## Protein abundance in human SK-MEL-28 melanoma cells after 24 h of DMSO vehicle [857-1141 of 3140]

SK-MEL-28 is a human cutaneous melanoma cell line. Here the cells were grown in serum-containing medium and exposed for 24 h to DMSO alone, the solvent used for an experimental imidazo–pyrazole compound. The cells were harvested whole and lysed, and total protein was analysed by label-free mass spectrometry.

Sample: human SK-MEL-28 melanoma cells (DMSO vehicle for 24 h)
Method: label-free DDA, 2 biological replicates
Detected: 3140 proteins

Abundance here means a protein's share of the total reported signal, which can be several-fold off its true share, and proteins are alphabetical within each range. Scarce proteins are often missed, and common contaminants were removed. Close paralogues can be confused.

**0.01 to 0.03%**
gene,description
ACAA1,"3-ketoacyl-CoA thiolase, peroxisomal"
ADAR,Double-stranded RNA-specific adenosine deaminase
AIMP1,Aminoacyl tRNA synthase complex-interacting multifunctional protein 1
ANXA7,Annexin A7
AP2M1,AP-2 complex subunit mu
AP3B1,AP-3 complex subunit beta-1
APOD,Apolipoprotein D
APOL2,Apolipoprotein L2
APRT,Adenine phosphoribosyltransferase
ARCN1,Coatomer subunit delta
ARF4,ADP-ribosylation factor 4
ARL8B,ADP-ribosylation factor-like protein 8B
ARPC2,Actin-related protein 2/3 complex subunit 2
ARPC5,Actin-related protein 2/3 complex subunit 5
ATAD3B,ATPase family AAA domain-containing protein 3B
ATP5MF,"ATP synthase F(0) complex subunit f, mitochondrial"
ATP6V0D1,V-type proton ATPase subunit d 1
ATP6V1G1,V-type proton ATPase subunit G 1
B2M,Beta-2-microglobulin
BSG,Basigin
CD109,CD109 antigen
CD59,CD59 glycoprotein
CEBPZ,CCAAT/enhancer-binding protein zeta
CHMP4B,Charged multivesicular body protein 4b
CHTOP,Chromatin target of PRMT1 protein
CISD2,CDGSH iron-sulfur domain-containing protein 2
CLIC4,Chloride intracellular channel protein 4
CLPTM1,Putative lipid scramblase CLPTM1
CSNK2A1,Casein kinase II subunit alpha
CTNNA1,Catenin alpha-1
CTSA,Lysosomal protective protein
CTSC,Dipeptidyl peptidase 1
CTTN,Src substrate cortactin
CYB5R1,NADH-cytochrome b5 reductase 1
DCT,L-dopachrome tautomerase
DCTN2,Dynactin subunit 2
DDB1,DNA damage-binding protein 1
DDX23,Probable ATP-dependent RNA helicase DDX23
DDX54,ATP-dependent RNA helicase DDX54
DNAJB1,DnaJ homolog subfamily B member 1
DNAJC8,DnaJ homolog subfamily C member 8
DPM1,Dolichol-phosphate mannosyltransferase subunit 1
DRG1,Developmentally-regulated GTP-binding protein 1
EBNA1BP2,Probable rRNA-processing protein EBP2
ECI1,"Enoyl-CoA delta isomerase 1, mitochondrial"
EIF3F,Eukaryotic translation initiation factor 3 subunit F
EIF3G,Eukaryotic translation initiation factor 3 subunit G
EIF4G2,Eukaryotic translation initiation factor 4 gamma 2
EIF4H,Eukaryotic translation initiation factor 4H
EIF5B,Eukaryotic translation initiation factor 5B
ELOB,Elongin-B
ERLIN1,Erlin-1
ETF1,Eukaryotic peptide chain release factor subunit 1
EZR,Ezrin
FAH,Fumarylacetoacetase
FAM136A,Protein FAM136A
FEN1,Flap endonuclease 1
GATD3B,"Putative glutamine amidotransferase-like class 1 domain-containing protein 3B, mitochondrial"
GEMIN4,Gem-associated protein 4
GLA,Alpha-galactosidase A
GNPDA1,Glucosamine-6-phosphate deaminase 1
GRHPR,Glyoxylate reductase/hydroxypyruvate reductase
GRSF1,G-rich sequence factor 1
H1-10,Histone H1.10
H1-3,Histone H1.3
H2BC26,Histone H2B type 3-B
HARS1,"Histidine--tRNA ligase, cytoplasmic"
HCFC1,Host cell factor 1
HDAC1,Histone deacetylase 1
HEXA,Beta-hexosaminidase subunit alpha
HIBADH,"3-hydroxyisobutyrate dehydrogenase, mitochondrial"
HMOX2,Heme oxygenase 2
IGF2BP2,Insulin-like growth factor 2 mRNA-binding protein 2
ISOC2,Isochorismatase domain-containing protein 2
ITGB3,Integrin beta-3
LARP1,La-related protein 1
LETM1,Mitochondrial proton/calcium exchanger protein
LYPLA2,Acyl-protein thioesterase 2
M6PR,Cation-dependent mannose-6-phosphate receptor
MAGT1,Dolichyl-diphosphooligosaccharide--protein glycosyltransferase subunit MAGT1
MARCKS,Myristoylated alanine-rich C-kinase substrate
MESD,LRP chaperone MESD
MFF,Mitochondrial fission factor
MIX23,Protein MIX23
MLEC,Malectin
MME,Neprilysin
MTREX,Exosome RNA helicase MTR4
MYO1B,Unconventional myosin-Ib
NASP,Nuclear autoantigenic sperm protein
NAT10,RNA cytidine acetyltransferase
NCEH1,Neutral cholesterol ester hydrolase 1
NDUFAF2,NADH dehydrogenase [ubiquinone] 1 alpha subcomplex assembly factor 2
NDUFS2,"NADH dehydrogenase [ubiquinone] iron-sulfur protein 2, mitochondrial"
NIBAN2,Protein Niban 2
NIPSNAP1,Protein NipSnap homolog 1
NME1,Nucleoside diphosphate kinase A
NPEPPS,Puromycin-sensitive aminopeptidase
NSF,Vesicle-fusing ATPase
NSFL1C,NSFL1 cofactor p47
NUCB1,Nucleobindin-1
NUP153,Nuclear pore complex protein Nup153
NUP93,Nuclear pore complex protein Nup93
NUP98,Nuclear pore complex protein Nup98-Nup96
OGDH,2-oxoglutarate dehydrogenase complex component E1
PAK2,Serine/threonine-protein kinase PAK 2
PCYOX1,Prenylcysteine oxidase 1
PDCD11,Protein RRP5 homolog
PDCD5,Programmed cell death protein 5
PDCD6IP,Programmed cell death 6-interacting protein
PDLIM4,PDZ and LIM domain protein 4
PFKL,"ATP-dependent 6-phosphofructokinase, liver type"
PGLS,6-phosphogluconolactonase
PLIN3,Perilipin-3
PMPCA,Mitochondrial-processing peptidase subunit alpha
POLDIP3,Polymerase delta-interacting protein 3
PON2,Serum paraoxonase/arylesterase 2
PPA1,Inorganic pyrophosphatase
PPAN,Suppressor of SWI4 1 homolog
PPFIBP1,Liprin-beta-1
PPM1G,Protein phosphatase 1G
PRDX5,"Peroxiredoxin-5, mitochondrial"
PRPF3,U4/U6 small nuclear ribonucleoprotein Prp3
PSAT1,Phosphoserine aminotransferase
PSMB2,Proteasome subunit beta type-2
PSMC6,26S proteasome regulatory subunit 10B
PSMD7,26S proteasome non-ATPase regulatory subunit 7
PSMD8,26S proteasome non-ATPase regulatory subunit 8
PUF60,Poly(U)-binding-splicing factor PUF60
PURA,Transcriptional activator protein Pur-alpha
RAB38,Ras-related protein Rab-38
RAD23B,UV excision repair protein RAD23 homolog B
RAE1,mRNA export factor RAE1
RALA,Ras-related protein Ral-A
RCN2,Reticulocalbin-2
RNH1,Ribonuclease inhibitor
RNMT,mRNA cap guanine-N(7) methyltransferase
RPLP1,Large ribosomal subunit protein P1
RRS1,Ribosome biogenesis regulatory protein homolog
S100A11,Protein S100-A11
S100A6,Protein S100-A6
SAE1,SUMO-activating enzyme subunit 1
SAP18,Histone deacetylase complex subunit SAP18
SARNP,SAP domain-containing ribonucleoprotein
SCARB2,Lysosome membrane protein 2
SDHB,"Succinate dehydrogenase [ubiquinone] iron-sulfur subunit, mitochondrial"
SEC62,Translocation protein SEC62
SF3A2,Splicing factor 3A subunit 2
SFXN3,Sideroflexin-3
SLC25A24,Mitochondrial adenyl nucleotide antiporter SLC25A24
SLC35B2,Adenosine 3'-phospho 5'-phosphosulfate transporter 1
SMARCC2,SWI/SNF complex subunit SMARCC2
SNX3,Sorting nexin-3
SRP9,Signal recognition particle 9 kDa protein
SRPRA,Signal recognition particle receptor subunit alpha
SSR1,Translocon-associated protein subunit alpha
SSRP1,FACT complex subunit SSRP1
STUB1,E3 ubiquitin-protein ligase CHIP
SUMF2,Inactive C-alpha-formylglycine-generating enzyme 2
SUMO1,Small ubiquitin-related modifier 1
SUMO2,Small ubiquitin-related modifier 2
SUPT16H,FACT complex subunit SPT16
TAGLN2,Transgelin-2
TBRG4,FAST kinase domain-containing protein 4
TMCO1,Calcium load-activated calcium channel
TMED7,Transmembrane emp24 domain-containing protein 7
TMEM87B,Transmembrane protein 87B
TNPO1,Transportin-1
TOP2B,DNA topoisomerase 2-beta
TRIM4,E3 ubiquitin-protein ligase TRIM4
TTYH3,Protein tweety homolog 3
TUBB6,Tubulin beta-6 chain
TXNDC12,Thioredoxin domain-containing protein 12
U2SURP,U2 snRNP-associated SURP motif-containing protein
UBE2I,SUMO-conjugating enzyme UBC9
UBE2M,NEDD8-conjugating enzyme Ubc12
UBR4,E3 ubiquitin-protein ligase UBR4
VGF,Neurosecretory protein VGF
XPO5,Exportin-5
YWHAG,14-3-3 protein gamma
ZC3H15,Zinc finger CCCH domain-containing protein 15
ZNF326,DBIRD complex subunit ZNF326

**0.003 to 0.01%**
symbol,name
ACIN1,Apoptotic chromatin condensation inducer in the nucleus
ACSL4,Long-chain-fatty-acid--CoA ligase 4
ADGRG1,Adhesion G-protein coupled receptor G1
ADRM1,Proteasomal ubiquitin receptor ADRM1
AKR1B1,Aldo-keto reductase family 1 member B1
ATL3,Atlastin-3
C19orf53,Leydig cell tumor 10 kDa protein homolog
CAPNS1,Calpain small subunit 1
CASP1,Caspase-1
CAVIN1,Caveolae-associated protein 1
CKAP4,Cytoskeleton-associated protein 4
CPNE3,Copine-3
CPT2,"Carnitine O-palmitoyltransferase 2, mitochondrial"
CTSL,Procathepsin L
CYP51A1,Lanosterol 14-alpha demethylase
DAD1,Dolichyl-diphosphooligosaccharide--protein glycosyltransferase subunit DAD1
DDX56,Probable ATP-dependent RNA helicase DDX56
DHX30,ATP-dependent RNA helicase DHX30
DNAJC11,DnaJ homolog subfamily C member 11
DPYSL2,Dihydropyrimidinase-related protein 2
DYNC1LI1,Cytoplasmic dynein 1 light intermediate chain 1
EIF3H,Eukaryotic translation initiation factor 3 subunit H
EMG1,Ribosomal RNA small subunit methyltransferase NEP1
ERLIN2,Erlin-2
FAF2,FAS-associated factor 2
FAM3C,Protein FAM3C
G3BP2,Ras GTPase-activating protein-binding protein 2
GALE,UDP-glucose 4-epimerase
GLRX3,Glutaredoxin-3
GNG12,Guanine nucleotide-binding protein G(I)/G(S)/G(O) subunit gamma-12
GORASP2,Golgi reassembly-stacking protein 2
HAT1,Histone acetyltransferase type B catalytic subunit
HEATR1,HEAT repeat-containing protein 1
IDH3G,"Isocitrate dehydrogenase [NAD] subunit gamma, mitochondrial"
ITGB1,Integrin beta-1
KGD4,Alpha-ketoglutarate dehydrogenase component 4
LAP3,Cytosol aminopeptidase
LCP1,Plastin-2
LMF2,Lipase maturation factor 2
LUC7L2,Putative RNA-binding protein Luc7-like 2
MICOS13,MICOS complex subunit MIC13
MLPH,Melanophilin
MRPL37,Large ribosomal subunit protein mL37
NANS,N-acetylneuraminate-9-phosphate synthase
NCSTN,Nicastrin
NDUFA5,NADH dehydrogenase [ubiquinone] 1 alpha subcomplex subunit 5
NDUFA9,"NADH dehydrogenase [ubiquinone] 1 alpha subcomplex subunit 9, mitochondrial"
NDUFB10,NADH dehydrogenase [ubiquinone] 1 beta subcomplex subunit 10
NDUFV1,"NADH dehydrogenase [ubiquinone] flavoprotein 1, mitochondrial"
NIFK,MKI67 FHA domain-interacting nucleolar phosphoprotein
NPC2,NPC intracellular cholesterol transporter 2
NSA2,Ribosome biogenesis protein NSA2 homolog
NT5E,5'-nucleotidase
NUP155,Nuclear pore complex protein Nup155
NUP205,Nuclear pore complex protein Nup205
OCIAD1,OCIA domain-containing protein 1
PAFAH1B1,Platelet-activating factor acetylhydrolase IB subunit beta
PC,"Pyruvate carboxylase, mitochondrial"
PCMT1,Protein-L-isoaspartate(D-aspartate) O-methyltransferase
PCNP,PEST proteolytic signal-containing nuclear protein
PDCD6,Programmed cell death protein 6
PDS5B,Sister chromatid cohesion protein PDS5 homolog B
PHF6,PHD finger protein 6
POLR1A,DNA-directed RNA polymerase I subunit RPA1
POLR2A,DNA-directed RNA polymerase II subunit RPB1
POLR2E,"DNA-directed RNA polymerases I, II, and III subunit RPABC1"
PREP,Prolyl endopeptidase
PSMB7,Proteasome subunit beta type-7
RAB1B,Ras-related protein Rab-1B
RAB8A,Ras-related protein Rab-8A
ROMO1,Reactive oxygen species modulator 1
RPF2,Ribosome production factor 2 homolog
RPL7L1,Ribosomal protein uL30-like
RRP1B,Ribosomal RNA processing protein 1 homolog B
RTRAF,"RNA transcription, translation and transport factor protein"
SCCPDH,Saccharopine dehydrogenase-like oxidoreductase
SEPTIN11,Septin-11
SF3B6,Splicing factor 3B subunit 6
SIGMAR1,Sigma non-opioid intracellular receptor 1
SMAP,Small acidic protein
SMARCA4,SWI/SNF-related matrix-associated actin-dependent regulator of chromatin subfamily A member 4
SMC1A,Structural maintenance of chromosomes protein 1A
SNRPE,Small nuclear ribonucleoprotein E
SNX2,Sorting nexin-2
SORT1,Sortilin
SPCS3,Signal peptidase complex subunit 3
SUB1,Activated RNA polymerase II transcriptional coactivator p15
TBL3,Transducin beta-like protein 3
TMED2,Transmembrane emp24 domain-containing protein 2
TMEM214,Transmembrane protein 214
TPD52L2,Tumor protein D54
TRIP12,E3 ubiquitin-protein ligase TRIP12
TUBB2A,Tubulin beta-2A chain
TWF1,Twinfilin-1
UBA3,NEDD8-activating enzyme E1 catalytic subunit
UBA52,Ubiquitin-ribosomal protein eL40 fusion protein
UBAP2L,Ubiquitin-associated protein 2-like
UBTF,Nucleolar transcription factor 1
UQCR10,Cytochrome b-c1 complex subunit 9
USP39,Ubiquitin carboxyl-terminal hydrolase 39
VPS35,Vacuolar protein sorting-associated protein 35
WDFY1,WD repeat and FYVE domain-containing protein 1
WDR3,WD repeat-containing protein 3
ZC3HAV1,Zinc finger CCCH-type antiviral protein 1